## Vaccinia virus OPG087 (Late transcription elongation factor OPG087)

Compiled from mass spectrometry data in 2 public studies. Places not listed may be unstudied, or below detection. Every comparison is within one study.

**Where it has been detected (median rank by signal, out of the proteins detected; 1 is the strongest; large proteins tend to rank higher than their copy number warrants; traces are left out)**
* HFFF-TERT fibroblasts (Homo sapiens with Vaccinia virus)	rank 3300 of 7200 (1 study)

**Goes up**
* vaccinia virus 4 h vs 18 h mock [human HFFF-TERT fibroblasts]: 2.9-fold (n=3)
* vaccinia virus 6 h vs 18 h mock [human HFFF-TERT fibroblasts]: 10-fold (n=3)
* vaccinia virus 8 h vs 18 h mock [human HFFF-TERT fibroblasts]: 18-fold (n=3)
* vaccinia virus 12 h vs 18 h mock [human HFFF-TERT fibroblasts]: 27-fold (n=3); this study has 2 more such comparisons
* vvDD-IL15 vaccinia virus infection vs mock [human PANC-1 pancreatic carcinoma cells]: 5.1-fold (n=4)
* vvDD-IL2 vaccinia virus infection vs mock [human PANC-1 pancreatic carcinoma cells]: 4.7-fold (n=4)

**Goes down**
* MG132 (from 2 h after infection) vs no MG132, in vaccinia virus infection at 12 h [human HFFF-TERT fibroblasts]: 1.6-fold (n=3)

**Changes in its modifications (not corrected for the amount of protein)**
* T219 phosphorylation (P68456): vvDD-IL2 vaccinia virus infection vs mock [human PANC-1 pancreatic carcinoma cells]: 2.8-fold higher (n=4)